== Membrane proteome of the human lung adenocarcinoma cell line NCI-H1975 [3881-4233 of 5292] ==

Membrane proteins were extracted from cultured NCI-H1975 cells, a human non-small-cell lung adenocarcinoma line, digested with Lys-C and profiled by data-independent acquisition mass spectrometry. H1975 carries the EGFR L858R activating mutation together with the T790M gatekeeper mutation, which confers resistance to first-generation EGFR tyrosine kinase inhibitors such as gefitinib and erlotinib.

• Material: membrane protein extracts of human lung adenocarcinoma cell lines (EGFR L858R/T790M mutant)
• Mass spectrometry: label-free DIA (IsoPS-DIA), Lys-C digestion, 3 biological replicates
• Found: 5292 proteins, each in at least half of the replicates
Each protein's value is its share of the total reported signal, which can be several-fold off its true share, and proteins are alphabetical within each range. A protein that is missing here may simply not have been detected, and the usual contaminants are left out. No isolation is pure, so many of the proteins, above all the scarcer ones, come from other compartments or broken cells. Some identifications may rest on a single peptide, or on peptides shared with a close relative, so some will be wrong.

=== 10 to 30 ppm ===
ATP-binding cassette sub-family A member 13 (ABCA13): usual location: cytoplasmic vesicle membrane; Phospholipid-transporting ATPase ABCA3 (ABCA3): usual location: endosome and multivesicular body membrane; Active breakpoint cluster region-related protein (ABR): usual location: cell projection and dendritic spine; Acyl-CoA-binding domain-containing protein 5 (ACBD5): usual location: peroxisome; Angiotensin-converting enzyme 2 (ACE2): usual location: secreted and cell membrane; Cytoplasmic aconitate hydratase (ACO1): usual location: cytoplasm and cytosol; Disintegrin and metalloproteinase domain-containing protein 19 (ADAM19): usual location: membrane; Uncharacterized aarF domain-containing protein kinase 5 (ADCK5): usual location: membrane; Adhesion G protein-coupled receptor A3 (ADGRA3): usual location: membrane; Actin filament-associated protein 1-like 2 (AFAP1L2): usual location: cytoplasm; ATPase family gene 2 protein homolog B (AFG2B): usual location: cytoplasm and cytoskeleton; Arf-GAP with GTPase, ANK repeat and PH domain-containing protein 1 (AGAP1): usual location: cytoplasm; 1-acyl-sn-glycerol-3-phosphate acyltransferase delta (AGPAT4): usual location: endoplasmic reticulum; Aldo-keto reductase family 1 member B10 (AKR1B10): usual location: lysosome and secreted; Delta-1-pyrroline-5-carboxylate dehydrogenase, mitochondrial (ALDH4A1): usual location: mitochondrion; Dolichyl pyrophosphate Man9GlcNAc2 alpha-1,3-glucosyltransferase (ALG6): usual location: endoplasmic reticulum; Amphoterin-induced protein 2 (AMIGO2): usual location: cell membrane and nucleus; Anaphase-promoting complex subunit 1 (ANAPC1); Anaphase-promoting complex subunit 4 (ANAPC4): usual location: nucleus; Ankyrin repeat domain-containing protein 35 (ANKRD35); Ankyrin repeat domain-containing protein 46 (ANKRD46): usual location: membrane; Anoctamin-9 (ANO9): usual location: cell membrane and endoplasmic reticulum; DCC-interacting protein 13-beta (APPL2): usual location: early endosome membrane and nucleus; Amphiregulin (AREG): usual location: membrane; Rho GTPase-activating protein 35 (ARHGAP35): usual location: cytoplasm and cytoskeleton; Rho GTPase-activating protein 39 (ARHGAP39): usual location: nucleus; Rho guanine nucleotide exchange factor 3 (ARHGEF3): usual location: cytoplasm.
Rho guanine nucleotide exchange factor 5 (ARHGEF5): usual location: cytoplasm and nucleus; Armadillo-like helical domain-containing protein 3 (ARMH3): usual location: Golgi and cytoplasm; Actin-related protein 2/3 complex subunit 1A (ARPC1A): usual location: cytoplasm and cytoskeleton; ATPase family AAA domain-containing protein 2 (ATAD2): usual location: nucleus; ATP synthase F(0) complex subunit f, mitochondrial (ATP5MF): usual location: mitochondrion; Phospholipid-transporting ATPase IA (ATP8A1): usual location: cytoplasmic vesicle and secretory vesicle; Aurora kinase B (AURKB): usual location: nucleus and chromosome; Beta-1,3-galactosyltransferase 5 (B3GALT5): usual location: Golgi; UDP-GlcNAc:betaGal beta-1,3-N-acetylglucosaminyltransferase 7 (B3GNT7): usual location: Golgi; Beta-secretase 1 (BACE1): usual location: cell membrane and Golgi; 2-oxoisovalerate dehydrogenase subunit alpha, mitochondrial (BCKDHA): usual location: mitochondrion; D-beta-hydroxybutyrate dehydrogenase, mitochondrial (BDH1): usual location: mitochondrion; B2 bradykinin receptor (BDKRB2): usual location: cell membrane; Dual E2 ubiquitin-conjugating enzyme/E3 ubiquitin-protein ligase BIRC6 (BIRC6): usual location: Golgi and endosome; Bridge-like lipid transfer protein family member 2 (BLTP2): usual location: cell membrane and endoplasmic reticulum; BPI fold-containing family B member 1 (BPIFB1): usual location: secreted; Bromodomain-containing protein 2 (BRD2): usual location: nucleus and chromosome; Bromodomain-containing protein 4 (BRD4): usual location: nucleus and chromosome; Bromodomain-containing protein 9 (BRD9): usual location: nucleus; Butyrophilin subfamily 3 member A1 (BTN3A1): usual location: cell membrane; Protein BUD31 homolog (BUD31): usual location: nucleus; Calcium-binding and coiled-coil domain-containing protein 2 (CALCOCO2): usual location: cytoplasm and perinuclear region; Guided entry of tail-anchored proteins factor CAMLG (CAMLG): usual location: endoplasmic reticulum; Cyclin-T2 (CCNT2): usual location: cytoplasm and perinuclear region; Cell division cycle protein 23 homolog (CDC23); Protein CDV3 homolog (CDV3): usual location: cytoplasm; Protein CEBPZOS (CEBPZOS): usual location: mitochondrion.
Major centromere autoantigen B (CENPB): usual location: nucleus and chromosome; Centrosomal protein of 128 kDa (CEP128): usual location: cytoplasm and cytoskeleton; Centrosomal protein of 131 kDa (CEP131): usual location: cytoplasm and cytoskeleton; Centrosomal protein of 89 kDa (CEP89): usual location: cytoplasm and cytosol; Liver carboxylesterase 1 (CES1): usual location: endoplasmic reticulum and cytoplasm; Calcineurin B homologous protein 1 (CHP1): usual location: nucleus and cytoplasm; Carbohydrate sulfotransferase 12 (CHST12): usual location: Golgi; Chromosome transmission fidelity protein 18 homolog (CHTF18): usual location: nucleus; H(+)/Cl(-) exchange transporter 3 (CLCN3): usual location: early endosome membrane and late endosome membrane; Cap-specific mRNA (nucleoside-2'-O-)-methyltransferase 1 (CMTR1): usual location: nucleus; CNK3/IPCEF1 fusion protein (CNK3/IPCEF1/CNKSR3); CCR4-NOT transcription complex subunit 4 (CNOT4): usual location: cytoplasm and nucleus; Conserved oligomeric Golgi complex subunit 3 (COG3): usual location: Golgi; Collagen alpha-1(XVII) chain (COL17A1): usual location: cell junction and hemidesmosome; Collagen alpha-1(VI) chain (COL6A1): usual location: secreted and extracellular space; Cytochrome c oxidase subunit 6A1, mitochondrial (COX6A1): usual location: mitochondrion; Carbamoyl-phosphate synthase [ammonia], mitochondrial (CPS1): usual location: mitochondrion and nucleus; Carnitine O-acetyltransferase (CRAT): usual location: endoplasmic reticulum and peroxisome; Cyclic AMP-responsive element-binding protein 3-like protein 2 (CREB3L2): usual location: endoplasmic reticulum and nucleus; CREB-regulated transcription coactivator 2 (CRTC2): usual location: cytoplasm and nucleus; Tyrosine-protein kinase CSK (CSK): usual location: cytoplasm and cell membrane; Alpha-catulin (CTNNAL1): usual location: cytoplasm and cytoskeleton; Cytochrome b-245 light chain (CYBA): usual location: cell membrane; DCN1-like protein 3 (DCUN1D3): usual location: cell membrane and cytoplasm; Probable ATP-dependent RNA helicase DDX49 (DDX49): usual location: nucleus and nucleolus; Peroxisomal 2,4-dienoyl-CoA reductase [(3E)-enoyl-CoA-producing] (DECR2): usual location: peroxisome; DENN domain-containing protein 10 (DENND10): usual location: late endosome.
DENN domain-containing protein 4C (DENND4C): usual location: cytoplasmic vesicle membrane and cell membrane; Dehydrogenase/reductase SDR family member 4-like 2 (DHRS4L2): usual location: secreted; ATP-dependent DNA/RNA helicase DHX36 (DHX36): usual location: nucleus and cytoplasm; Diablo IAP-binding mitochondrial protein (DIABLO): usual location: mitochondrion and cytoplasm; DnaJ homolog subfamily B member 14 (DNAJB14): usual location: endoplasmic reticulum and nucleus; DnaJ homolog subfamily C member 7 (DNAJC7): usual location: cytoplasm and nucleus; Developmentally-regulated GTP-binding protein 2 (DRG2): usual location: nucleus and cytoplasm; Dermatan-sulfate epimerase-like protein (DSEL): usual location: membrane; Dual serine/threonine and tyrosine protein kinase (DSTYK): usual location: cytoplasm and cell membrane; Dystrobrevin beta (DTNB): usual location: cytoplasm and postsynaptic density; Cytoplasmic dynein 2 heavy chain 1 (DYNC2H1): usual location: cytoplasm and cytoskeleton; EF-hand calcium-binding domain-containing protein 14 (EFCAB14); Ephrin-A1 (EFNA1): usual location: cell membrane and secreted; Ephrin type-A receptor 7 (EPHA7): usual location: cell membrane; Epidermal growth factor receptor kinase substrate 8-like protein 2 (EPS8L2): usual location: cytoplasm and cell projection; DNA excision repair protein ERCC-6-like (ERCC6L): usual location: chromosome and centromere; Separin (ESPL1): usual location: cytoplasm and nucleus; Ewing's tumor-associated antigen 1 (ETAA1): usual location: nucleus; Nuclease EXOG, mitochondrial (EXOG): usual location: mitochondrion; Exostosin-like 2 (EXTL2): usual location: endoplasmic reticulum and secreted; Proteinase-activated receptor 1 (F2R): usual location: cell membrane; FAS-associated factor 1 (FAF1): usual location: nucleus; Phenylalanine--tRNA ligase, mitochondrial (FARS2): usual location: mitochondrion; F-box only protein 11 (FBXO11): usual location: nucleus and chromosome; Fidgetin-like protein 1 (FIGNL1): usual location: nucleus and cytoplasm; Folliculin (FLCN): usual location: lysosome and cytoplasm; Fructosamine-3-kinase (FN3K).
Focadhesin (FOCAD): usual location: cell junction and focal adhesion; Tissue alpha-L-fucosidase (FUCA1): usual location: lysosome; RNA-binding protein FXR2 (FXR2): usual location: cytoplasm and cytoplasmic ribonucleoprotein granule; FXYD domain-containing ion transport regulator 5 (FXYD5): usual location: cell membrane and basolateral cell membrane; Galactocerebrosidase (GALC): usual location: lysosome; UDP-glucose 4-epimerase (GALE); 1,4-alpha-glucan-branching enzyme (GBE1); Ribosome-releasing factor 2, mitochondrial (GFM2): usual location: mitochondrion; GDP-L-fucose synthase (GFUS); ADP-ribosylation factor-binding protein GGA1 (GGA1): usual location: Golgi and endosome membrane; mRNA export factor GLE1 (GLE1): usual location: nucleus and cytoplasm; Glycolipid transfer protein (GLTP): usual location: cytoplasm; GDP-mannose 4,6 dehydratase (GMDS); Aspartate aminotransferase, cytoplasmic (GOT1): usual location: cytoplasm; Glycerol-3-phosphate acyltransferase 4 (GPAT4): usual location: endoplasmic reticulum; GRIP1-associated protein 1 (GRIPAP1): usual location: early endosome membrane and recycling endosome membrane; Glutathione S-transferase C-terminal domain-containing protein (GSTCD): usual location: cytoplasm; Maleylacetoacetate isomerase (GSTZ1): usual location: cytoplasm; General transcription factor 3C polypeptide 4 (GTF3C4): usual location: nucleus; Histidine--tRNA ligase, mitochondrial (HARS2): usual location: mitochondrion; Haloacid dehalogenase-like hydrolase domain-containing 5 (HDHD5); Heparan-alpha-glucosaminide N-acetyltransferase (HGSNAT): usual location: lysosome; HLA class II histocompatibility antigen, DR alpha chain (HLA-DRA): usual location: cell membrane and endoplasmic reticulum; Protein Hook homolog 1 (HOOK1): usual location: cytoplasm and cytoskeleton; Protein Hook homolog 3 (HOOK3): usual location: cytoplasm and cytoskeleton; BLOC-2 complex member HPS6 (HPS6): usual location: microsome membrane and cytoplasm; 3-keto-steroid reductase/17-beta-hydroxysteroid dehydrogenase 7 (HSD17B7): usual location: endoplasmic reticulum.
Isopentenyl-diphosphate Delta-isomerase 1 (IDI1): usual location: peroxisome; Interferon alpha/beta receptor 1 (IFNAR1): usual location: cell membrane and late endosome; Interferon gamma receptor 1 (IFNGR1): usual location: cell membrane; Interleukin-18 receptor 1 (IL18R1): usual location: membrane; Importin-11 (IPO11): usual location: cytoplasm and nucleus; Probable E3 ubiquitin-protein ligase IRF2BPL (IRF2BPL): usual location: nucleus; Protein IWS1 homolog (IWS1): usual location: nucleus; Tyrosine-protein kinase JAK2 (JAK2): usual location: endomembrane system and cytoplasm; Potassium channel subfamily K member 5 (KCNK5): usual location: membrane; Keratinocyte-associated transmembrane protein 2 (KCT2): usual location: membrane; BTB/POZ domain-containing protein KCTD14 (KCTD14); UPF0606 protein KIAA1549 (KIAA1549): usual location: membrane and cell projection; Kinesin-like protein KIF15 (KIF15): usual location: cytoplasm and cytoskeleton; Kinesin-like protein KIF3B (KIF3B): usual location: cytoplasm and cytoskeleton; Kinesin-like protein KIFC3 (KIFC3): usual location: cell junction and adherens junction; Killer cell lectin-like receptor subfamily G member 2 (KLRG2): usual location: membrane; Small kinetochore-associated protein (KNSTRN): usual location: nucleus and chromosome; Endoribonuclease LACTB2 (LACTB2): usual location: mitochondrion; Laminin subunit alpha-4 (LAMA4): usual location: secreted and extracellular space; Laminin subunit alpha-5 (LAMA5): usual location: secreted and extracellular space; Laminin subunit gamma-1 (LAMC1): usual location: secreted and extracellular space; Lysosome-associated membrane glycoprotein 3 (LAMP3): usual location: cell surface and lysosome; Leucine--tRNA ligase, mitochondrial (LARS2): usual location: mitochondrion; Lysocardiolipin acyltransferase 1 (LCLAT1): usual location: endoplasmic reticulum; Leucine-rich repeat-containing G-protein coupled receptor 4 (LGR4): usual location: cell membrane; DNA ligase 3 (LIG3): usual location: mitochondrion and nucleus; G-protein coupled receptor-associated protein LMBRD2 (LMBRD2): usual location: cell membrane.
Serine/threonine-protein kinase LMTK2 (LMTK2): usual location: membrane; Lipoma-preferred partner (LPP): usual location: nucleus and cytoplasm; Leucine-rich repeat-containing protein 4B (LRRC4B): usual location: membrane and presynaptic cell membrane; E3 ubiquitin-protein ligase LRSAM1 (LRSAM1): usual location: cytoplasm; U6 snRNA-associated Sm-like protein LSm6 (LSM6): usual location: cytoplasm and nucleus; Putative RNA-binding protein Luc7-like 1 (LUC7L); Mitogen-activated protein kinase 3 (MAPK3): usual location: cytoplasm and nucleus; Mitogen-activated protein kinase 9 (MAPK9): usual location: cytoplasm and nucleus; Target of rapamycin complex 2 subunit MAPKAP1 (MAPKAP1): usual location: cell membrane and endoplasmic reticulum; Methyl-CpG-binding domain protein 2 (MBD2): usual location: nucleus and chromosome; Muscleblind-like protein 2 (MBNL2): usual location: nucleus and cytoplasm; Membrane-bound transcription factor site-1 protease (MBTPS1): usual location: endoplasmic reticulum and Golgi; Mediator of RNA polymerase II transcription subunit 12 (MED12): usual location: nucleus; LRP chaperone MESD (MESD): usual location: endoplasmic reticulum; Glutathione S-transferase 3, mitochondrial (MGST3): usual location: mitochondrion; Protein MIX23 (MIX23); MORC family CW-type zinc finger protein 3 (MORC3): usual location: nucleus and nucleoplasm; Mortality factor 4-like protein 2 (MORF4L2): usual location: nucleus; Large ribosomal subunit protein uL14m (MRPL14): usual location: mitochondrion; Large ribosomal subunit protein uL2m (MRPL2): usual location: mitochondrion; Large ribosomal subunit protein uL24m (MRPL24): usual location: mitochondrion; Large ribosomal subunit protein uL4m (MRPL4): usual location: mitochondrion; Large ribosomal subunit protein mL66 (MRPS18A): usual location: mitochondrion; Small ribosomal subunit protein mS40 (MRPS18B): usual location: mitochondrion; Small ribosomal subunit protein mS23 (MRPS23): usual location: mitochondrion; Small ribosomal subunit protein mS26 (MRPS26): usual location: mitochondrion; Magnesium transporter MRS2 homolog, mitochondrial (MRS2): usual location: mitochondrion.
ATP synthase F(0) complex subunit 8 (MT-ATP8): usual location: mitochondrion; Metastasis-associated protein MTA1 (MTA1): usual location: nucleus and cytoplasm; Transcription termination factor 3, mitochondrial (MTERF3): usual location: mitochondrion; Mitochondrial ribosome-associated GTPase 2 (MTG2): usual location: mitochondrion; 5-formyltetrahydrofolate cyclo-ligase (MTHFS): usual location: cytoplasm; Translation initiation factor IF-3, mitochondrial (MTIF3): usual location: mitochondrion; Mitochondrial transcription rescue factor 1 (MTRES1): usual location: mitochondrion; E3 ubiquitin-protein ligase MYCBP2 (MYCBP2): usual location: nucleus and cell projection; Myosin-14 (MYH14); N-acylethanolamine-hydrolyzing acid amidase (NAAA): usual location: lysosome and membrane; Nascent polypeptide-associated complex subunit alpha-2 (NACA2): usual location: cytoplasm and nucleus; Glutamine-dependent NAD(+) synthetase (NADSYN1); NCK-interacting protein with SH3 domain (NCKIPSD): usual location: nucleus; Nuclear receptor coactivator 5 (NCOA5): usual location: nucleus; Protein NDRG1 (NDRG1): usual location: cytoplasm and cytosol; NADH dehydrogenase [ubiquinone] 1 alpha subcomplex subunit 5 (NDUFA5): usual location: mitochondrion; Acyl carrier protein, mitochondrial (NDUFAB1): usual location: mitochondrion; NADH dehydrogenase [ubiquinone] flavoprotein 2, mitochondrial (NDUFV2): usual location: mitochondrion; Cysteine desulfurase (NFS1): usual location: mitochondrion and cytoplasm; NK-tumor recognition protein (NKTR): usual location: cell membrane; Glycylpeptide N-tetradecanoyltransferase 2 (NMT2): usual location: cytoplasm and membrane; Polynucleotide 5'-hydroxyl-kinase NOL9 (NOL9): usual location: nucleus and nucleolus; Probable aminopeptidase NPEPL1 (NPEPL1); Nik-related protein kinase (NRK); Nuclear pore complex protein Nup214 (NUP214): usual location: nucleus and nuclear pore complex; Optineurin (OPTN): usual location: cytoplasm and perinuclear region; OTU domain-containing protein 7B (OTUD7B): usual location: cytoplasm and nucleus.
Inactive ubiquitin thioesterase OTULINL (OTULINL): usual location: cytoplasm and endoplasmic reticulum; Presenilin-associated rhomboid-like protein, mitochondrial (PARL): usual location: mitochondrion and nucleus; Propionyl-CoA carboxylase beta chain, mitochondrial (PCCB): usual location: mitochondrion; Protocadherin gamma-A10 (PCDHGA10): usual location: cell membrane; Polycomb group RING finger protein 2 (PCGF2): usual location: nucleus; Pericentriolar material 1 protein (PCM1): usual location: cytoplasm and cytoskeleton; Programmed cell death protein 4 (PDCD4): usual location: nucleus and cytoplasm; [Pyruvate dehydrogenase (acetyl-transferring)] kinase isozyme 1, mitochondrial (PDK1): usual location: mitochondrion; Pyridoxal kinase (PDXK): usual location: cytoplasm and cytosol; Phosphoribosylformylglycinamidine synthase (PFAS): usual location: cytoplasm; Prefoldin subunit 5 (PFDN5): usual location: nucleus and cytoplasm; Post-GPI attachment to proteins factor 6 (PGAP6): usual location: cell membrane and lysosome; Membrane-associated progesterone receptor component 2 (PGRMC2): usual location: membrane and nucleus; Phosphatidylinositol 4-kinase beta (PI4KB): usual location: endomembrane system and mitochondrion; Phosphatidylinositol N-acetylglucosaminyltransferase subunit Q (PIGQ): usual location: membrane; GPI-anchor transamidase component PIGT (PIGT): usual location: endoplasmic reticulum; Phosphatidylinositol 4,5-bisphosphate 3-kinase catalytic subunit alpha isoform (PIK3CA); Type 1 phosphatidylinositol 4,5-bisphosphate 4-phosphatase (PIP4P1): usual location: late endosome membrane and lysosome; Plakophilin-4 (PKP4): usual location: cell junction and desmosome; Tissue-type plasminogen activator (PLAT): usual location: secreted and extracellular space; 5'-3' exonuclease PLD3 (PLD3): usual location: endoplasmic reticulum and lysosome; Pleckstrin homology domain-containing family A member 2 (PLEKHA2): usual location: cytoplasm and cell membrane; Pleiotropic regulator 1 (PLRG1): usual location: nucleus; Plexin-A3 (PLXNA3): usual location: cell membrane; Polyamine-modulated factor 1-binding protein 1 (PMFBP1): usual location: cell projection and cilium; DNA-directed RNA polymerase III subunit RPC1 (POLR3A): usual location: nucleus and cytoplasm; DNA-directed RNA polymerase III subunit RPC2 (POLR3B): usual location: nucleus and cytoplasm.
Protein O-mannose kinase (POMK): usual location: endoplasmic reticulum; Protein phosphatase 1L (PPM1L): usual location: membrane; Protein phosphatase 1 regulatory subunit 21 (PPP1R21): usual location: early endosome; Serine/threonine-protein phosphatase 2A 55 kDa regulatory subunit B alpha isoform (PPP2R2A); Peptidylprolyl isomerase domain and WD repeat-containing protein 1 (PPWD1): usual location: nucleus; Proteasome inhibitor PI31 subunit (PSMF1): usual location: cytoplasm and endoplasmic reticulum; Phosphatidylglycerophosphatase and protein-tyrosine phosphatase 1 (PTPMT1): usual location: mitochondrion; Tyrosine-protein phosphatase non-receptor type 2 (PTPN2): usual location: endoplasmic reticulum and nucleus; Peroxisomal membrane protein 4 (PXMP4): usual location: peroxisome; Ras-related protein Rab-3D (RAB3D): usual location: cell membrane; Ras-like protein family member 11A (RASL11A): usual location: nucleus and nucleolus; RNA-binding protein 47 (RBM47): usual location: nucleus and cytoplasm; RAB11-binding protein RELCH (RELCH): usual location: recycling endosome and Golgi; DNA-binding protein REPIN1 (REPIN1): usual location: nucleus and cytoplasm; Man(5)GlcNAc(2)-PP-dolichol translocation protein RFT1 (RFT1): usual location: endoplasmic reticulum; Rho-related GTP-binding protein RhoD (RHOD): usual location: cell membrane and early endosome; Ras and Rab interactor 1 (RIN1): usual location: cytoplasm and membrane; Small ribosomal subunit protein eS21 (RPS21): usual location: cytoplasm and cytosol; Protein S100-A9 (S100A9): usual location: secreted and cytoplasm; Store-operated calcium entry-associated regulatory factor (SARAF): usual location: endoplasmic reticulum; SAP domain-containing ribonucleoprotein (SARNP): usual location: nucleus; Lathosterol oxidase (SC5D): usual location: endoplasmic reticulum; Sec1 family domain-containing protein 2 (SCFD2); Sterol carrier protein 2 (SCP2): usual location: peroxisome and cytoplasm; Stromal cell-derived factor 2 (SDF2): usual location: secreted; Succinate dehydrogenase [ubiquinone] iron-sulfur subunit, mitochondrial (SDHB): usual location: mitochondrion; SEC14-like protein 3 (SEC14L3).
Protein sel-1 homolog 1 (SEL1L): usual location: endoplasmic reticulum; Selenide, water dikinase 1 (SEPHS1): usual location: cell membrane and nucleus; Serine incorporator 5 (SERINC5): usual location: cell membrane and cytoplasm; Phosphatidylcholine:ceramide cholinephosphotransferase 2 (SGMS2): usual location: cell membrane and Golgi; SH2 domain-containing protein 4A (SH2D4A): usual location: cytoplasm; Mitochondrial adenyl nucleotide antiporter SLC25A25 (SLC25A25): usual location: mitochondrion; Equilibrative nucleoside transporter 2 (SLC29A2): usual location: apical cell membrane and basolateral cell membrane; GDP-fucose transporter 1 (SLC35C1): usual location: Golgi; Sodium-coupled neutral amino acid transporter 7 (SLC38A7): usual location: lysosome and cell projection; SLIT and NTRK-like protein 6 (SLITRK6): usual location: cell membrane; SWI/SNF-related matrix-associated actin-dependent regulator of chromatin subfamily A-like protein 1 (SMARCAL1): usual location: nucleus; Nonsense-mediated mRNA decay factor SMG8 (SMG8); Small integral membrane protein 22 (SMIM22): usual location: membrane and late endosome; Survival motor neuron protein (SMN1): usual location: nucleus and gem; Stannin (SNN): usual location: mitochondrion; Sorting nexin-13 (SNX13): usual location: early endosome membrane; Sorting nexin-30 (SNX30): usual location: early endosome membrane; Sorting nexin-33 (SNX33): usual location: cytoplasm and cytosol; Sperm-associated antigen 4 protein (SPAG4): usual location: membrane and cytoplasm; SPARC (SPARC): usual location: secreted and extracellular space; Msx2-interacting protein (SPEN): usual location: nucleus; Maspardin (SPG21): usual location: cytoplasm and cytosol; SPRY domain-containing protein 7 (SPRYD7); Splicing regulatory glutamine/lysine-rich protein 1 (SREK1): usual location: nucleus; CMP-N-acetylneuraminate-beta-galactosamide-alpha-2,3-sialyltransferase 4 (ST3GAL4): usual location: Golgi and secreted; Serine/threonine-protein kinase 38 (STK38): usual location: nucleus and cytoplasm; Striatin-3 (STRN3): usual location: cytoplasm and membrane.
Syntaxin-5 (STX5): usual location: endoplasmic reticulum and Golgi; Nesprin-1 (SYNE1): usual location: nucleus and cytoplasm; Translational activator of cytochrome c oxidase 1 (TACO1): usual location: mitochondrion; Transcription initiation factor TFIID subunit 2 (TAF2): usual location: nucleus; tRNA (guanosine(18)-2'-O)-methyltransferase TARBP1 (TARBP1); TBC1 domain family member 2A (TBC1D2): usual location: cytoplasm and cytoplasmic vesicle; TBC1 domain family member 23 (TBC1D23): usual location: Golgi and cytoplasmic vesicle; Tudor domain-containing protein 7 (TDRD7): usual location: cytoplasm; Transcriptional enhancer factor TEF-1 (TEAD1/TEAD4/TEAD2/…): usual location: nucleus; Dimethyladenosine transferase 1, mitochondrial (TFB1M): usual location: mitochondrion; Dimethyladenosine transferase 2, mitochondrial (TFB2M): usual location: mitochondrion; tRNA (32-2'-O)-methyltransferase regulator THADA (THADA); Mitochondrial import inner membrane translocase subunit Tim29 (TIMM29): usual location: mitochondrion; Mitochondrial import inner membrane translocase subunit TIM50 (TIMM50): usual location: mitochondrion and nucleus; Transmembrane and coiled-coil domain-containing protein 3 (TMCO3): usual location: membrane; Transmembrane emp24 domain-containing protein 1 (TMED1): usual location: cell membrane and endoplasmic reticulum; Transmembrane protein 18 (TMEM18): usual location: cytoplasm and nucleus; Transmembrane protein 19 (TMEM19): usual location: membrane; Trimeric intracellular cation channel type B (TMEM38B): usual location: endoplasmic reticulum; Transmembrane protein 50B (TMEM50B): usual location: endoplasmic reticulum and Golgi; Transmembrane protein 9B (TMEM9B): usual location: lysosome and early endosome membrane; Tumor necrosis factor receptor superfamily member 21 (TNFRSF21): usual location: cell membrane; Torsin-1A (TOR1A): usual location: endoplasmic reticulum and nucleus; Tumor protein p53-inducible protein 11 (TP53I11): usual location: membrane; Tumor protein D54 (TPD52L2); Protein-tyrosine sulfotransferase 2 (TPST2): usual location: Golgi; Trafficking protein particle complex subunit 10 (TRAPPC10): usual location: Golgi.
Triple QxxK/R motif-containing protein (TRIQK): usual location: endoplasmic reticulum; tRNA (guanine(27)-N(2))-dimethyltransferase (TRMT1L): usual location: nucleus and nucleolus; CCA tRNA nucleotidyltransferase 1, mitochondrial (TRNT1): usual location: mitochondrion and cytoplasm; TELO2-interacting protein 1 homolog (TTI1): usual location: cytoplasm; Dual specificity protein kinase TTK (TTK); Alpha-tocopherol transfer protein-like (TTPAL); Protein tweety homolog 3 (TTYH3): usual location: cell membrane; Twinkle mtDNA helicase (TWNK): usual location: mitochondrion; Thioredoxin domain-containing protein 12 (TXNDC12): usual location: endoplasmic reticulum; Uridine-cytidine kinase 2 (UCK2); Ubiquitin recognition factor in ER-associated degradation protein 1 (UFD1): usual location: nucleus and cytoplasm; 2-hydroxyacylsphingosine 1-beta-galactosyltransferase (UGT8): usual location: membrane and endoplasmic reticulum; E3 ubiquitin-protein ligase UHRF1 (UHRF1): usual location: nucleus; Ubiquinol-cytochrome c reductase complex assembly factor 5 (UQCC5): usual location: mitochondrion; Vacuolar protein sorting-associated protein 33A (VPS33A): usual location: cytoplasmic vesicle and late endosome membrane; Tryptophan--tRNA ligase, mitochondrial (WARS2): usual location: mitochondrion; WD repeat and FYVE domain-containing protein 1 (WDFY1): usual location: early endosome; WD repeat-containing protein 18 (WDR18): usual location: nucleus and nucleolus; WD repeat-containing protein 48 (WDR48): usual location: nucleus and cytoplasm; PAT complex subunit Asterix (WDR83OS): usual location: endoplasmic reticulum; Pre-mRNA-splicing regulator WTAP (WTAP): usual location: nucleus and nucleoplasm; Pre-mRNA-splicing factor SYF1 (XAB2): usual location: nucleus; X antigen family member 1 (XAGE1A); YTH domain-containing family protein 2 (YTHDF2): usual location: cytoplasm and cytosol; Zinc finger FYVE domain-containing protein 26 (ZFYVE26): usual location: cytoplasm and cytoskeleton; MYND-type zinc finger-containing chromatin reader ZMYND8 (ZMYND8): usual location: nucleus and chromosome; E3 ubiquitin-protein ligase ZNF598 (ZNF598): usual location: cytoplasm and cytosol.
Zinc finger protein 609 (ZNF609): usual location: nucleus; Zinc finger ZZ-type and EF-hand domain-containing protein 1 (ZZEF1).